ATP synthase membrane subunit DAPIT (ATP5MD), Sus scrofa

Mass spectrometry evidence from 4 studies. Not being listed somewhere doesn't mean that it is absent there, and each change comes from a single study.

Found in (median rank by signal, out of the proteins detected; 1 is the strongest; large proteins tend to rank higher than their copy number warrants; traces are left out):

  sperm [#230 of 1700 (1 study)]
  cecum [#550 of 3500 (1 study)]
  pituitary gland [#1400 of 6400 (1 study)]
  stomach fundus [#1300 of 2400 (1 study)]
  distal colon [#1600 of 3200 (1 study)]
  ileum [#2000 of 3300 (1 study)]
  duodenum [#2100 of 3500 (1 study)]
  stomach pylorus [#2000 of 3000 (1 study)]

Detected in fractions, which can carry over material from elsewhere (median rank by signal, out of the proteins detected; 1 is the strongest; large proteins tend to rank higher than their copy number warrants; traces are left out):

  stomach, decellularized extracellular matrix [#83 of 660 (1 study)]
  stomach, extracellular matrix [#100 of 560 (1 study)]
  small intestine, decellularized extracellular matrix [#140 of 730 (1 study)]